## SHexCer 24:1

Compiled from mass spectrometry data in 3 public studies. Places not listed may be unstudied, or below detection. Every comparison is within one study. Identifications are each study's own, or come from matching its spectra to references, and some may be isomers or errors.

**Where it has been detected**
• epididymal adipose tissue (Mus musculus)	1 study
• cerebral cortex (Mus musculus)	1 study
• liver (Mus musculus)	1 study
• skeletal muscle (Mus musculus)	1 study
• entorhinal cortex (Mus musculus)	1 study
• primary visual cortex (Mus musculus)	1 study

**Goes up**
• cerebral cortex of male C57BL/6J mice | aged (112 weeks) vs young (8 weeks) | 1.6× (n=5)
• femoral muscle of male C57BL/6J mice | aged (112 weeks) vs young (8 weeks) | 2.3× (n=5)